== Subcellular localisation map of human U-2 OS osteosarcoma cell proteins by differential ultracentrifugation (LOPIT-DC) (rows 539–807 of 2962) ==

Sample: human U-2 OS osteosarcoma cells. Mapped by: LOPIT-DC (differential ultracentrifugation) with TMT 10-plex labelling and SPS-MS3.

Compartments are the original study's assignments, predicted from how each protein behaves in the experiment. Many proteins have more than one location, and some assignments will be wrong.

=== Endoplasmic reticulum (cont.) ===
Transport and Golgi organization protein 1 homolog (MIA3); Multiple inositol polyphosphate phosphatase 1 (MINPP1); Malectin (MLEC); ER membrane protein complex subunit 5 (MMGT1); Mannosyl-oligosaccharide glucosidase (MOGS); Methylsterol monooxygenase 1 (MSMO1); Protein LYRIC (MTDH); Probable N-acetyltransferase 14 (NAT14); NBAS subunit of NRZ tethering complex (NBAS); BOS complex subunit NCLN (NCLN); NF-X1-type zinc finger protein NFXL1 (NFXL1); Sterol-4-alpha-carboxylate 3-dehydrogenase, decarboxylating (NSDHL); Protein odr-4 homolog (ODR4); Protein disulfide-isomerase (P4HB); Peptidyl-glycine alpha-amidating monooxygenase (PAM): annotated in UniProt as cytoplasmic vesicle and secretory vesicle membrane; Pre-B-cell leukemia transcription factor-interacting protein 1 (PBXIP1): annotated in UniProt as cytoplasm and cytoskeleton; Protein disulfide-isomerase A3 (PDIA3); Protein disulfide-isomerase A4 (PDIA4).
Protein disulfide-isomerase A5 (PDIA5); Protein disulfide-isomerase A6 (PDIA6); Membrane-associated progesterone receptor component 1 (PGRMC1); GPI-anchor transamidase (PIGK); GPI ethanolamine phosphate transferase 3, catalytic subunit (PIGO); GPI-anchor transamidase component PIGS (PIGS); GPI-anchor transamidase component PIGT (PIGT); GPI-anchor transamidase component PIGU (PIGU); Glucosaminyl-phosphatidylinositol-acyltransferase PIGW (PIGW); Polycystin-2 (PKD2); Membrane-associated tyrosine- and threonine-specific cdc2-inhibitory kinase (PKMYT1); Multifunctional procollagen lysine hydroxylase and glycosyltransferase LH3 (PLOD3); Patatin-like phospholipase domain-containing protein 6 (PNPLA6); GDP-fucose protein O-fucosyltransferase 1 (POFUT1); Protein O-glucosyltransferase 1 (POGLUT1); Protein O-glucosyltransferase 3 (POGLUT3); Protein O-linked-mannose beta-1,4-N-acetylglucosaminyltransferase 2 (POMGNT2); Protein O-mannose kinase (POMK).
NADPH--cytochrome P450 reductase (POR); Peptidyl-prolyl cis-trans isomerase B (PPIB); Guanine nucleotide-exchange factor SEC12 (PREB); Glucosidase 2 subunit beta (PRKCSH); Proline-rich protein 11 (PRR11): annotated in UniProt as cytoplasm and nucleus; Phosphatidylserine synthase 1 (PTDSS1); Phosphatidylserine synthase 2 (PTDSS2); Tyrosine-protein phosphatase non-receptor type 1 (PTPN1); GEL complex subunit OPTI (RAB5IF); Reticulocalbin-1 (RCN1); Retinol dehydrogenase 11 (RDH11); All-trans-retinol 13,14-reductase (RETSAT); Man(5)GlcNAc(2)-PP-dolichol translocation protein RFT1 (RFT1); E3 ubiquitin-protein ligase RNF139 (RNF139); RING finger protein 145 (RNF145); Dolichyl-diphosphooligosaccharide--protein glycosyltransferase subunit 1 (RPN1); Dolichyl-diphosphooligosaccharide--protein glycosyltransferase subunit 2 (RPN2); RUS family member 1 (RUSF1).
Lathosterol oxidase (SC5D); Sterol regulatory element-binding protein cleavage-activating protein (SCAP); Stearoyl-CoA desaturase (SCD); Stearoyl-CoA desaturase 5 (SCD5); Stromal cell-derived factor 2-like protein 1 (SDF2L1); Signal peptidase complex catalytic subunit SEC11A (SEC11A); Signal peptidase complex catalytic subunit SEC11C (SEC11C); Protein transport protein Sec61 subunit alpha isoform 1 (SEC61A1); Protein transport protein Sec61 subunit beta (SEC61B); Translocation protein SEC62 (SEC62); Translocation protein SEC63 homolog (SEC63); Selenoprotein N (SELENON); Selenoprotein S (SELENOS); Serpin H1 (SERPINH1); Sphingosine-1-phosphate lyase 1 (SGPL1); Sphingosine-1-phosphate phosphatase 1 (SGPP1); Nucleotide exchange factor SIL1 (SIL1); Long-chain fatty acid transport protein 1 (SLC27A1): annotated in UniProt as cell membrane and endomembrane system.
Long-chain fatty acid transport protein 4 (SLC27A4); Acetyl-coenzyme A transporter 1 (SLC33A1); Glucose-6-phosphate exchanger SLC37A4 (SLC37A4); Zinc transporter SLC39A7 (SLC39A7); Solute carrier family 67 member A1 (SLC67A1): annotated in UniProt as apical cell membrane; Sterol O-acyltransferase 1 (SOAT1); Signal peptidase complex subunit 2 (SPCS2); Serine palmitoyltransferase 1 (SPTLC1); Serine palmitoyltransferase 2 (SPTLC2); Signal recognition particle receptor subunit alpha (SRPRA); Signal recognition particle receptor subunit beta (SRPRB); Translocon-associated protein subunit alpha (SSR1); Translocon-associated protein subunit delta (SSR4); Stromal interaction molecule 1 (STIM1); Dolichyl-diphosphooligosaccharide--protein glycosyltransferase subunit STT3A (STT3A); Dolichyl-diphosphooligosaccharide--protein glycosyltransferase subunit STT3B (STT3B); Syntaxin-18 (STX18); SUN domain-containing ossification factor (SUCO).
Inactive C-alpha-formylglycine-generating enzyme 2 (SUMF2); E3 ubiquitin-protein ligase synoviolin (SYVN1); Antigen peptide transporter 1 (TAP1); Antigen peptide transporter 2 (TAP2); TBC1 domain family member 20 (TBC1D20); Transducin beta-like protein 2 (TBL2); Very-long-chain enoyl-CoA reductase (TECR); Voltage-gated monoatomic cation channel TMEM109 (TMEM109); Transmembrane protein 120A (TMEM120A); Transmembrane protein 131 (TMEM131); Transmembrane protein 214 (TMEM214); Transmembrane protein 231 (TMEM231): annotated in UniProt as cell projection and cilium membrane; Transmembrane protein 33 (TMEM33); Transmembrane protein 41A (TMEM41A); Thiol S-methyltransferase TMT1B (TMT1B); Protein O-mannosyl-transferase TMTC3 (TMTC3); Transmembrane and ubiquitin-like domain-containing protein 1 (TMUB1); Thioredoxin-related transmembrane protein 1 (TMX1).
Thioredoxin-related transmembrane protein 2 (TMX2); Protein disulfide-isomerase TMX3 (TMX3); Torsin-1A-interacting protein 2 (TOR1AIP2); Torsin-4A (TOR4A); Translocating chain-associated membrane protein 1 (TRAM1); Three-prime repair exonuclease 1 (TREX1); Dolichyl-diphosphooligosaccharide--protein glycosyltransferase subunit TUSC3 (TUSC3); Thioredoxin domain-containing protein 12 (TXNDC12); Thioredoxin domain-containing protein 5 (TXNDC5); S-adenosyl-L-methionine-dependent tRNA 4-demethylwyosine synthase TYW1 (TYW1); Ubiquitin-associated domain-containing protein 2 (UBAC2); UBX domain-containing protein 4 (UBXN4); E3 UFM1-protein ligase 1 (UFL1); Ufm1-specific protease 2 (UFSP2); UDP-glucose:glycoprotein glucosyltransferase 1 (UGGT1); Vesicle-associated membrane protein-associated protein A (VAPA); Vesicle-associated membrane protein-associated protein B/C (VAPB); Vezatin (VEZT): annotated in UniProt as cell membrane and cell projection.
Vitamin K epoxide reductase complex subunit 1 (VKORC1); Vitamin K epoxide reductase complex subunit 1-like protein 1 (VKORC1L1); Vacuole membrane protein 1 (VMP1); Wolframin (WFS1); CAAX prenyl protease 1 homolog (ZMPSTE24).

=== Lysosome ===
Lysosomal acid phosphatase (ACP2); Arylsulfatase A (ARSA); Arylsulfatase B (ARSB); Acid ceramidase (ASAH1); Centrosomal protein of 128 kDa (CEP128): annotated in UniProt as cytoplasm and cytoskeleton; Bis(monoacylglycero)phosphate synthase CLN5 (CLN5); Carboxypeptidase Q (CPQ); Di-N-acetylchitobiase (CTBS); Lysosomal protective protein (CTSA); Cathepsin B (CTSB); Dipeptidyl peptidase 1 (CTSC); Cathepsin D (CTSD); Cathepsin F (CTSF); Pro-cathepsin H (CTSH); Procathepsin L (CTSL); Cathepsin L2 (CTSV); Cathepsin Z (CTSZ); Deoxyribonuclease-2-alpha (DNASE2); Dipeptidyl peptidase 2 (DPP7); Flotillin-1 (FLOT1); Flotillin-2 (FLOT2); Ferritin light chain (FTL); Tissue alpha-L-fucosidase (FUCA1); Plasma alpha-L-fucosidase (FUCA2): annotated in UniProt as secreted; Lysosomal alpha-glucosidase (GAA).
Galactocerebrosidase (GALC); N-acetylgalactosamine-6-sulfatase (GALNS); Lysosomal acid glucosylceramidase (GBA1); Gamma-glutamyl hydrolase (GGH); Alpha-galactosidase A (GLA); Beta-galactosidase (GLB1); Ganglioside GM2 activator (GM2A); N-acetylglucosamine-6-sulfatase (GNS); Progranulin (GRN); Beta-glucuronidase (GUSB); Beta-hexosaminidase subunit beta (HEXB); Iduronate 2-sulfatase (IDS); Alpha-L-iduronidase (IDUA); Gamma-interferon-inducible lysosomal thiol reductase (IFI30); Legumain (LGMN); Lysosomal alpha-mannosidase (MAN2B1); Epididymis-specific alpha-mannosidase (MAN2B2): annotated in UniProt as secreted; Beta-mannosidase (MANBA); Alpha-N-acetylgalactosaminidase (NAGA); Alpha-N-acetylglucosaminidase (NAGLU); Sialidase-1 (NEU1); NPC intracellular cholesterol transporter 2 (NPC2); Lysosomal phospholipase A and acyltransferase (PLA2G15); Putative phospholipase B-like 2 (PLBD2); 5'-3' exonuclease PLD3 (PLD3).
Palmitoyl-protein thioesterase 1 (PPT1); Lysosomal Pro-X carboxypeptidase (PRCP); Prosaposin (PSAP); Ribonuclease T2 (RNASET2); Lysosome membrane protein 2 (SCARB2); Retinoid-inducible serine carboxypeptidase (SCPEP1): annotated in UniProt as secreted; N-sulphoglucosamine sulphohydrolase (SGSH); Sialate O-acetylesterase (SIAE); Sphingomyelin phosphodiesterase (SMPD1); Tripeptidyl-peptidase 1 (TPP1); Protein tweety homolog 3 (TTYH3): annotated in UniProt as cell membrane.

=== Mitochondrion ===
Alanine--tRNA ligase, mitochondrial (AARS2); Alpha-aminoadipic semialdehyde synthase, mitochondrial (AASS); 4-aminobutyrate aminotransferase, mitochondrial (ABAT); ATP-binding cassette sub-family B member 10, mitochondrial (ABCB10); Palmitoyl-protein thioesterase ABHD10, mitochondrial (ABHD10); sn-1-specific diacylglycerol lipase ABHD11 (ABHD11); 3-ketoacyl-CoA thiolase, mitochondrial (ACAA2); Acyl-CoA dehydrogenase family member 10 (ACAD10).
Isobutyryl-CoA dehydrogenase, mitochondrial (ACAD8); Complex I assembly factor ACAD9, mitochondrial (ACAD9); Medium-chain specific acyl-CoA dehydrogenase, mitochondrial (ACADM); Short-chain specific acyl-CoA dehydrogenase, mitochondrial (ACADS); Short/branched chain specific acyl-CoA dehydrogenase, mitochondrial (ACADSB); Very long-chain specific acyl-CoA dehydrogenase, mitochondrial (ACADVL); Acetyl-CoA acetyltransferase, mitochondrial (ACAT1); Aconitate hydratase, mitochondrial (ACO2).
Acyl-coenzyme A thioesterase 1 (ACOT1): annotated in UniProt as cytoplasm and cytosol; Acyl-coenzyme A thioesterase 13 (ACOT13); Acyl-coenzyme A thioesterase 9, mitochondrial (ACOT9); Lysophosphatidic acid phosphatase type 6 (ACP6); Medium-chain acyl-CoA ligase ACSF2, mitochondrial (ACSF2); Acyl-CoA synthetase short-chain family member 3, mitochondrial (ACSS3); Mitochondrial inner membrane m-AAA protease component AFG3L2 (AFG3L2); Acylglycerol kinase, mitochondrial (AGK).
Apoptosis-inducing factor 1, mitochondrial (AIFM1); Adenylate kinase 2, mitochondrial (AK2); GTP:AMP phosphotransferase AK3, mitochondrial (AK3); Adenylate kinase 4, mitochondrial (AK4); Delta-1-pyrroline-5-carboxylate synthase (ALDH18A1); Aldehyde dehydrogenase X, mitochondrial (ALDH1B1); Aldehyde dehydrogenase, mitochondrial (ALDH2); Delta-1-pyrroline-5-carboxylate dehydrogenase, mitochondrial (ALDH4A1).
Succinate-semialdehyde dehydrogenase, mitochondrial (ALDH5A1); Methylmalonate-semialdehyde/malonate-semialdehyde dehydrogenase [acylating], mitochondrial (ALDH6A1); MICOS complex subunit MIC27 (APOOL); Armadillo repeat-containing protein 1 (ARMC1); Armadillo repeat-containing X-linked protein 1 (ARMCX1); Armadillo repeat-containing X-linked protein 2 (ARMCX2); ATPase family AAA domain-containing protein 3A (ATAD3A); ATP synthase F(1) complex subunit alpha, mitochondrial (ATP5F1A).
ATP synthase F(1) complex subunit beta, mitochondrial (ATP5F1B); ATP synthase F(1) complex subunit gamma, mitochondrial (ATP5F1C); ATP synthase F(0) complex subunit e, mitochondrial (ATP5ME); ATP synthase F(0) complex subunit k, mitochondrial (ATP5MK); ATP synthase peripheral stalk subunit b, mitochondrial (ATP5PB); ATP synthase peripheral stalk subunit OSCP, mitochondrial (ATP5PO); ATP synthase mitochondrial F1 complex assembly factor 1 (ATPAF1); Small ribosomal subunit protein mS38 (AURKAIP1).
Bcl-2 homologous antagonist/killer (BAK1); Branched-chain-amino-acid aminotransferase, mitochondrial (BCAT2); 2-oxoisovalerate dehydrogenase subunit alpha, mitochondrial (BCKDHA); Bcl-2-like protein 13 (BCL2L13); Mitochondrial chaperone BCS1 (BCS1L); D-beta-hydroxybutyrate dehydrogenase, mitochondrial (BDH1); Serine hydrolase BPHL (BPHL); Complement component 1 Q subcomponent-binding protein, mitochondrial (C1QBP).
UPF0598 protein C8orf82 (C8orf82); 3-oxoacyl-[acyl-carrier-protein] reductase (CBR4); Coiled-coil domain-containing protein 127 (CCDC127); Mitochondrial potassium channel (CCDC51); Coiled-coil domain-containing protein 90B, mitochondrial (CCDC90B); Mitochondrial tRNA methylthiotransferase CDK5RAP1 (CDK5RAP1); Coiled-coil-helix-coiled-coil-helix domain-containing protein 2 (CHCHD2); MICOS complex subunit MIC19 (CHCHD3).
Coiled-coil-helix-coiled-coil-helix domain-containing protein 5 (CHCHD5); MICOS complex subunit MIC25 (CHCHD6); CDGSH iron-sulfur domain-containing protein 1 (CISD1); Mitochondrial disaggregase (CLPB); ATP-dependent Clp protease proteolytic subunit, mitochondrial (CLPP); ATP-dependent clpX-like chaperone, mitochondrial (CLPX); Citramalyl-CoA lyase, mitochondrial (CLYBL); Cytochrome c oxidase assembly factor 1 homolog (COA1).
Cytochrome c oxidase assembly factor 3 homolog, mitochondrial (COA3); Cytochrome c oxidase assembly factor 4 homolog, mitochondrial (COA4); Cytochrome c oxidase assembly factor 6 homolog (COA6); Cytochrome c oxidase assembly factor 7 (COA7); 2-methoxy-6-polyprenyl-1,4-benzoquinol methylase, mitochondrial (COQ5).